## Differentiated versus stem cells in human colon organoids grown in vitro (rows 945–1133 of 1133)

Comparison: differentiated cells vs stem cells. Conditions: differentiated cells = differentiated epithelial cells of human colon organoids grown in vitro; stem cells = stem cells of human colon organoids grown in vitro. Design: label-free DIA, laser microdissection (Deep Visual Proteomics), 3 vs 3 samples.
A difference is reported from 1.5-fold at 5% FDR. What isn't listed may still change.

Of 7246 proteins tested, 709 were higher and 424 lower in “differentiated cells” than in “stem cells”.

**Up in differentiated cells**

| Gene name | Accession | Protein | Fold | Same direction in |
| --- | --- | --- | --- | --- |
| UBL3 | O95164 | Ubiquitin-like protein 3 | 1.6x | 3/3 |
| ATP8B1 | O43520 | Phospholipid-transporting ATPase IC | 1.6x | 3/3 |
| NT5C3A | Q9H0P0 | Cytosolic 5'-nucleotidase 3A | 1.6x | 3/3 |
| PGAM1 | P18669 | Phosphoglycerate mutase 1 | 1.6x | 3/3 |
| ANXA2 | P07355 | Annexin A2 | 1.6x | 3/3 |
| TMOD3 | Q9NYL9 | Tropomodulin-3 | 1.6x | 3/3 |
| SIAE | Q9HAT2 | Sialate O-acetylesterase | 1.6x | 3/3 |
| SH3GLB1 | Q9Y371 | Endophilin-B1 | 1.6x | 3/3 |
| MAN2A1 | Q16706 | Alpha-mannosidase 2 | 1.6x | 3/3 |
| VDAC2 | P45880 | Non-selective voltage-gated ion channel VDAC2 | 1.6x | 3/3 |
| HSD17B7 | P56937 | 3-keto-steroid reductase/17-beta-hydroxysteroid dehydrogenase 7 | 1.6x | 3/3 |
| ATL1 | Q8WXF7 | Atlastin-1 | 1.6x | 3/3 |
| DHRS1 | Q96LJ7 | Dehydrogenase/reductase SDR family member 1 | 1.6x | 3/3 |
| GPRC5C | Q9NQ84 | G-protein coupled receptor family C group 5 member C | 1.6x | 3/3 |
| RAB6A | P20340 | Ras-related protein Rab-6A | 1.6x | 3/3 |
| BDH1 | Q02338 | D-beta-hydroxybutyrate dehydrogenase, mitochondrial | 1.6x | 3/3 |
| CPT1A | P50416 | Carnitine O-palmitoyltransferase 1, liver isoform | 1.6x | 3/3 |
| CHMP2B | Q9UQN3 | Charged multivesicular body protein 2b | 1.6x | 3/3 |
| ASAP2 | O43150 | Arf-GAP with SH3 domain, ANK repeat and PH domain-containing protein 2 | 1.6x | 3/3 |
| TMEM63B | Q5T3F8 | Mechanosensitive cation channel TMEM63B | 1.6x | 3/3 |
| GNG7 | O60262 | Guanine nucleotide-binding protein G(I)/G(S)/G(O) subunit gamma-7 | 1.6x | 2/2 |
| ARHGEF18 | Q6ZSZ5 | Rho guanine nucleotide exchange factor 18 | 1.6x | 3/3 |
| PCYT2 | Q99447 | Ethanolamine-phosphate cytidylyltransferase | 1.6x | 3/3 |
| SEMA4G | Q9NTN9 | Semaphorin-4G | 1.6x | 3/3 |
| PRXL2B | Q8TBF2 | Prostamide/prostaglandin F synthase | 1.6x | 3/3 |
| PCK2 | Q16822 | Phosphoenolpyruvate carboxykinase [GTP], mitochondrial | 1.6x | 3/3 |
| WASL | O00401 | Actin nucleation-promoting factor WASL | 1.6x | 3/3 |
| WBP2 | Q969T9 | WW domain-binding protein 2 | 1.6x | 3/3 |
| TRIM21 | P19474 | E3 ubiquitin-protein ligase TRIM21 | 1.6x | 3/3 |
| FGD4 | Q96M96 | FYVE, RhoGEF and PH domain-containing protein 4 | 1.6x | 3/3 |
| COQ4 | Q9Y3A0 | Ubiquinone biosynthesis protein COQ4 homolog, mitochondrial | 1.6x | 3/3 |
| PITPNM1 | O00562 | Membrane-associated phosphatidylinositol transfer protein 1 | 1.6x | 3/3 |
| LRP10 | Q7Z4F1 | Low-density lipoprotein receptor-related protein 10 | 1.6x | 3/3 |
| TMEM30B | Q3MIR4 | Cell cycle control protein 50B | 1.6x | 3/3 |
| ARHGAP44 | Q17R89 | Rho GTPase-activating protein 44 | 1.6x | 3/3 |
| BAIAP2L1 | Q9UHR4 | BAR/IMD domain-containing adapter protein 2-like 1 | 1.6x | 3/3 |
| DYM | Q7RTS9 | Dymeclin | 1.6x | 3/3 |
| LGR4 | Q9BXB1 | Leucine-rich repeat-containing G-protein coupled receptor 4 | 1.6x | 3/3 |
| SLC9A2 | Q9UBY0 | Sodium/hydrogen exchanger 2 | 1.6x | 3/3 |
| GPD2 | P43304 | Glycerol-3-phosphate dehydrogenase, mitochondrial | 1.6x | 3/3 |
| DTX4 | Q9Y2E6 | E3 ubiquitin-protein ligase DTX4 | 1.6x | 3/3 |
| ISG20 | Q96AZ6 | Interferon-stimulated gene 20 kDa protein | 1.6x | 3/3 |
| BPNT2 | Q9NX62 | Golgi-resident adenosine 3',5'-bisphosphate 3'-phosphatase | 1.6x | 3/3 |
| ACAA2 | P42765 | 3-ketoacyl-CoA thiolase, mitochondrial | 1.6x | 3/3 |
| SYTL2 | Q9HCH5 | Synaptotagmin-like protein 2 | 1.6x | 3/3 |
| GNAS | P63092 | Guanine nucleotide-binding protein G(s) subunit alpha isoforms short | 1.6x | 3/3 |
| SIGLEC1 | Q9BZZ2 | Sialoadhesin | 1.6x | 3/3 |
| GRTP1 | Q5TC63 | Growth hormone-regulated TBC protein 1 | 1.6x | 3/3 |
| PLSCR1 | O15162 | Phospholipid scramblase 1 | 1.6x | 3/3 |
| BRD10 | Q5HYC2 | Uncharacterized bromodomain-containing protein 10 | 1.6x | 3/3 |
| POFUT2 | Q9Y2G5 | GDP-fucose protein O-fucosyltransferase 2 | 1.6x | 3/3 |
| STXBP5 | Q5T5C0 | Syntaxin-binding protein 5 | 1.6x | 3/3 |
| CYBRD1 | Q53TN4 | Plasma membrane ascorbate-dependent reductase CYBRD1 | 1.6x | 3/3 |
| TRIM16 | O95361 | Tripartite motif-containing protein 16 | 1.6x | 3/3 |
| SLC25A1 | P53007 | Tricarboxylate transport protein, mitochondrial | 1.6x | 3/3 |
| FUT6 | P51993 | 4-galactosyl-N-acetylglucosaminide 3-alpha-L-fucosyltransferase FUT6 | 1.6x | 3/3 |
| HTATIP2 | Q9BUP3 | Protein HTATIP2 | 1.6x | 3/3 |
| DBI | P07108 | Acyl-CoA-binding protein | 1.6x | 3/3 |
| CDC42BPG | Q6DT37 | Serine/threonine-protein kinase MRCK gamma | 1.6x | 3/3 |
| SNX11 | Q9Y5W9 | Sorting nexin-11 | 1.6x | 3/3 |
| SOD2 | P04179 | Superoxide dismutase [Mn], mitochondrial | 1.6x | 3/3 |
| GNE | Q9Y223 | Bifunctional UDP-N-acetylglucosamine 2-epimerase/N-acetylmannosamine kinase | 1.6x | 3/3 |
| SBF2 | Q86WG5 | Myotubularin-related protein 13 | 1.6x | 3/3 |
| GALNT4 | Q8N4A0 | Polypeptide N-acetylgalactosaminyltransferase 4 | 1.6x | 3/3 |
| PTTG1IP | P53801 | Pituitary tumor-transforming gene 1 protein-interacting protein | 1.6x | 3/3 |
| KALRN | O60229 | Kalirin | 1.6x | 3/3 |
| USH1C | Q9Y6N9 | Harmonin | 1.6x | 3/3 |
| EGLN1 | Q9GZT9 | Egl nine homolog 1 | 1.6x | 3/3 |
| PGM1 | P36871 | Phosphoglucomutase-1 | 1.6x | 3/3 |
| HDHD3 | Q9BSH5 | Haloacid dehalogenase-like hydrolase domain-containing protein 3 | 1.6x | 3/3 |
| NIT1 | Q86X76 | Deaminated glutathione amidase | 1.6x | 3/3 |
| POF1B | Q8WVV4 | Protein POF1B | 1.6x | 3/3 |
| CLRN3 | Q8NCR9 | Clarin-3 | 1.6x | 3/3 |
| UGDH | O60701 | UDP-glucose 6-dehydrogenase | 1.6x | 3/3 |
| MTHFR | P42898 | Methylenetetrahydrofolate reductase (NADPH) | 1.6x | 3/3 |
| ACTA1 | P68133 | Actin, alpha skeletal muscle | 1.6x | 3/3 |
| BTN2A1 | Q7KYR7 | Butyrophilin subfamily 2 member A1 | 1.6x | 3/3 |
| RAP2B | P61225 | Ras-related protein Rap-2b | 1.6x | 3/3 |
| NPC2 | P61916 | NPC intracellular cholesterol transporter 2 | 1.6x | 3/3 |
| TXNRD1 | Q16881 | Thioredoxin reductase 1, cytoplasmic | 1.6x | 3/3 |
| SLC50A1 | Q9BRV3 | Sugar transporter SWEET1 | 1.6x | 3/3 |
| EML2 | O95834 | Echinoderm microtubule-associated protein-like 2 | 1.6x | 3/3 |
| CTH | P32929 | Cystathionine gamma-lyase | 1.6x | 3/3 |
| GBE1 | Q04446 | 1,4-alpha-glucan-branching enzyme | 1.6x | 3/3 |
| CARMIL2 | Q6F5E8 | Capping protein, Arp2/3 and myosin-I linker protein 2 | 1.6x | 3/3 |
| LMO7 | Q8WWI1 | LIM domain only protein 7 | 1.6x | 3/3 |
| SLC2A1 | P11166 | Solute carrier family 2, facilitated glucose transporter member 1 | 1.6x | 3/3 |
| BCKDK | O14874 | Branched-chain alpha-ketoacid dehydrogenase kinase | 1.6x | 3/3 |
| SQOR | Q9Y6N5 | Sulfide:quinone oxidoreductase, mitochondrial | 1.6x | 3/3 |
| GM2A | P17900 | Ganglioside GM2 activator | 1.6x | 3/3 |
| ACBD5 | Q5T8D3 | Acyl-CoA-binding domain-containing protein 5 | 1.6x | 3/3 |
| C6orf132 | Q5T0Z8 | Uncharacterized protein C6orf132 | 1.6x | 3/3 |
| TBC1D22A | Q8WUA7 | TBC1 domain family member 22A | 1.6x | 3/3 |
| NBEAL1 | Q6ZS30 | Neurobeachin-like protein 1 | 1.6x | 3/3 |
| MYO5B | Q9ULV0 | Unconventional myosin-Vb | 1.6x | 3/3 |
| PYGL | P06737 | Glycogen phosphorylase, liver form | 1.6x | 3/3 |
| TST | Q16762 | Thiosulfate sulfurtransferase | 1.6x | 3/3 |
| TAPBP | O15533 | Tapasin | 1.6x | 3/3 |
| TAPBPL | Q9BX59 | Tapasin-related protein | 1.6x | 3/3 |
| ITSN2 | Q9NZM3 | Intersectin-2 | 1.6x | 3/3 |
| SCARB2 | Q14108 | Lysosome membrane protein 2 | 1.6x | 3/3 |
| CTNND1 | O60716 | Catenin delta-1 | 1.6x | 3/3 |
| GALNT5 | Q7Z7M9 | Polypeptide N-acetylgalactosaminyltransferase 5 | 1.6x | 3/3 |
| RTN3 | O95197 | Reticulon-3 | 1.6x | 3/3 |
| SARG | Q9BW04 | Specifically androgen-regulated gene protein | 1.6x | 3/3 |
| ITPK1 | Q13572 | Inositol-tetrakisphosphate 1-kinase | 1.6x | 3/3 |
| MCEE | Q96PE7 | Methylmalonyl-CoA epimerase, mitochondrial | 1.6x | 3/3 |
| TOR1AIP2 | Q8NFQ8 | Torsin-1A-interacting protein 2 | 1.6x | 3/3 |
| MUC12 | Q9UKN1 | Mucin-12 | 1.6x | 3/3 |
| IHH | Q14623 | Indian hedgehog protein | 1.6x | 3/3 |
| SLC9A1 | P19634 | Sodium/hydrogen exchanger 1 | 1.5x | 3/3 |
| ACOX1 | Q15067 | Peroxisomal acyl-coenzyme A oxidase 1 | 1.5x | 3/3 |
| TLK2 | Q86UE8 | Serine/threonine-protein kinase tousled-like 2 | 1.5x | 3/3 |
| PCYOX1 | Q9UHG3 | Prenylcysteine oxidase 1 | 1.5x | 3/3 |
| LSR | Q86X29 | Lipolysis-stimulated lipoprotein receptor | 1.5x | 3/3 |
| MICAL1 | Q8TDZ2 | [F-actin]-monooxygenase MICAL1 | 1.5x | 3/3 |
| FAM83E | Q2M2I3 | Protein FAM83E | 1.5x | 3/3 |
| JUP | P14923 | Junction plakoglobin | 1.5x | 3/3 |
| SLC44A1 | Q8WWI5 | Choline transporter-like protein 1 | 1.5x | 3/3 |
| YOD1 | Q5VVQ6 | Ubiquitin thioesterase OTU1 | 1.5x | 3/3 |
| SH3GL1 | Q99961 | Endophilin-A2 | 1.5x | 3/3 |
| PLOD1 | Q02809 | Procollagen-lysine,2-oxoglutarate 5-dioxygenase 1 | 1.5x | 3/3 |
| ARPC1B | O15143 | Actin-related protein 2/3 complex subunit 1B | 1.5x | 3/3 |
| PLEKHA1 | Q9HB21 | Pleckstrin homology domain-containing family A member 1 | 1.5x | 3/3 |
| KIAA2013 | Q8IYS2 | Uncharacterized protein KIAA2013 | 1.5x | 3/3 |
| TUBB1 | Q9H4B7 | Tubulin beta-1 chain | 1.5x | 3/3 |
| ITSN1 | Q15811 | Intersectin-1 | 1.5x | 3/3 |
| CRACD | Q6ZU35 | Capping protein-inhibiting regulator of actin dynamics | 1.5x | 3/3 |
| MPP7 | Q5T2T1 | MAGUK p55 subfamily member 7 | 1.5x | 3/3 |
| ZBTB7B | O15156 | Zinc finger and BTB domain-containing protein 7B | 1.5x | 3/3 |
| EHD1 | Q9H4M9 | EH domain-containing protein 1 | 1.5x | 3/3 |
| MYO1C | O00159 | Unconventional myosin-Ic | 1.5x | 3/3 |
| TM7SF2 | O76062 | Delta(14)-sterol reductase TM7SF2 | 1.5x | 3/3 |
| EHD3 | Q9NZN3 | EH domain-containing protein 3 | 1.5x | 3/3 |
| PDXDC1 | Q6P996 | Pyridoxal-dependent decarboxylase domain-containing protein 1 | 1.5x | 3/3 |
| ADI1 | Q9BV57 | Acireductone dioxygenase | 1.5x | 3/3 |
| PGPEP1 | Q9NXJ5 | Pyroglutamyl-peptidase 1 | 1.5x | 3/3 |
| ARPC5 | O15511 | Actin-related protein 2/3 complex subunit 5 | 1.5x | 3/3 |
| ADH6 | P28332 | Alcohol dehydrogenase 6 | 1.5x | 3/3 |
| ZNRF2 | Q8NHG8 | E3 ubiquitin-protein ligase ZNRF2 | 1.5x | 3/3 |
| TMEM59 | Q9BXS4 | Transmembrane protein 59 | 1.5x | 3/3 |
| YIF1A | O95070 | Protein YIF1A | 1.5x | 3/3 |
| ENO2 | P09104 | Gamma-enolase | 1.5x | 3/3 |
| APAF1 | O14727 | Apoptotic protease-activating factor 1 | 1.5x | 3/3 |
| ITPKA | P23677 | Inositol-trisphosphate 3-kinase A | 1.5x | 3/3 |
| ATP2A3 | Q93084 | Sarcoplasmic/endoplasmic reticulum calcium ATPase 3 | 1.5x | 3/3 |
| SIGMAR1 | Q99720 | Sigma non-opioid intracellular receptor 1 | 1.5x | 3/3 |
| SH3BP1 | Q9Y3L3 | SH3 domain-binding protein 1 | 1.5x | 3/3 |
| TBC1D2 | Q9BYX2 | TBC1 domain family member 2A | 1.5x | 3/3 |
| MGAM2 | Q2M2H8 | Probable maltase-glucoamylase 2 | 1.5x | 3/3 |
| PDK1 | Q15118 | [Pyruvate dehydrogenase (acetyl-transferring)] kinase isozyme 1, mitochondrial | 1.5x | 3/3 |
| ARL1 | P40616 | ADP-ribosylation factor-like protein 1 | 1.5x | 3/3 |
| POR | P16435 | NADPH--cytochrome P450 reductase | 1.5x | 3/3 |
| SERPINB8 | P50452 | Serpin B8 | 1.5x | 3/3 |
| TPD52 | P55327 | Tumor protein D52 | 1.5x | 3/3 |
| PYGB | P11216 | Glycogen phosphorylase, brain form | 1.5x | 3/3 |
| TBCK | Q8TEA7 | TBC domain-containing protein kinase-like protein | 1.5x | 3/3 |
| PECR | Q9BY49 | Peroxisomal trans-2-enoyl-CoA reductase | 1.5x | 3/3 |
| DUSP3 | P51452 | Dual specificity protein phosphatase 3 | 1.5x | 3/3 |
| PDLIM5 | Q96HC4 | PDZ and LIM domain protein 5 | 1.5x | 3/3 |
| RTN4 | Q9NQC3 | Reticulon-4 | 1.5x | 3/3 |
| GMPPA | Q96IJ6 | Mannose-1-phosphate guanylyltransferase regulatory subunit alpha | 1.5x | 3/3 |
| EHBP1L1 | Q8N3D4 | EH domain-binding protein 1-like protein 1 | 1.5x | 3/3 |
| SH3KBP1 | Q96B97 | SH3 domain-containing kinase-binding protein 1 | 1.5x | 3/3 |
| CDH11 | P55287 | Cadherin-11 | 1.5x | 3/3 |
| RASSF7 | Q02833 | Ras association domain-containing protein 7 | 1.5x | 3/3 |
| TSPO | P30536 | Translocator protein | 1.5x | 3/3 |
| SYAP1 | Q96A49 | Synapse-associated protein 1 | 1.5x | 3/3 |
| LOXL4 | Q96JB6 | Lysyl oxidase homolog 4 | 1.5x | 3/3 |
| SAA4 | P35542 | Serum amyloid A-4 protein | 1.5x | 3/3 |
| MYL9 | P24844 | Myosin regulatory light polypeptide 9 | 1.5x | 3/3 |
| PTGR1 | Q14914 | Prostaglandin reductase 1 | 1.5x | 3/3 |
| NHSL3 | Q9P206 | NHS-like protein 3 | 1.5x | 3/3 |
| TOM1 | O60784 | Target of Myb1 membrane trafficking protein | 1.5x | 3/3 |
| RIPK3 | Q9Y572 | Receptor-interacting serine/threonine-protein kinase 3 | 1.5x | 3/3 |
| SLC17A5 | Q9NRA2 | Sialin | 1.5x | 3/3 |
| GSN | P06396 | Gelsolin | 1.5x | 3/3 |
| CAPN1 | P07384 | Calpain-1 catalytic subunit | 1.5x | 3/3 |
| CMPK1 | P30085 | UMP-CMP kinase | 1.5x | 3/3 |
| FLII | Q13045 | Protein flightless-1 homolog | 1.5x | 3/3 |
| CFL2 | Q9Y281 | Cofilin-2 | 1.5x | 3/3 |
| SOD1 | P00441 | Superoxide dismutase [Cu-Zn] | 1.5x | 3/3 |
| GNAI3 | P08754 | Guanine nucleotide-binding protein G(i) subunit alpha-3 | 1.5x | 3/3 |
| GGPS1 | O95749 | Geranylgeranyl pyrophosphate synthase | 1.5x | 3/3 |
| LZIC | Q8WZA0 | Protein LZIC | 1.5x | 3/3 |
| HIGD1A | Q9Y241 | HIG1 domain family member 1A, mitochondrial | 1.5x | 3/3 |
| TAX1BP3 | O14907 | Tax1-binding protein 3 | 1.5x | 3/3 |
| SERINC5 | Q86VE9 | Serine incorporator 5 | 1.5x | 3/3 |
| STAP2 | Q9UGK3 | Signal-transducing adaptor protein 2 | 1.5x | 3/3 |